**CTSS (Cathepsin S), Bos taurus [P25326]**

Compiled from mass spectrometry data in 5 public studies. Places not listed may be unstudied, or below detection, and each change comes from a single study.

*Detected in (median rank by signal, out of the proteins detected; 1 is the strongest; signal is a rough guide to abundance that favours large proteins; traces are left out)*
  rumen wall [no. 140 of 560 (1 study)]
  liver [no. 270 of 720 (1 study)]
  blood serum [no. 270 of 400 (1 study)]
  kidney [no. 1200 of 5200 (1 study)]
  sperm [no. 800 of 1700 (1 study)]
  testis [no. 2500 of 4400 (1 study)]

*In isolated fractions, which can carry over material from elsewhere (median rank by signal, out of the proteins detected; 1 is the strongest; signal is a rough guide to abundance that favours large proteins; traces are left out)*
  seminal plasma, extracellular vesicles [no. 400 of 1800 (1 study)]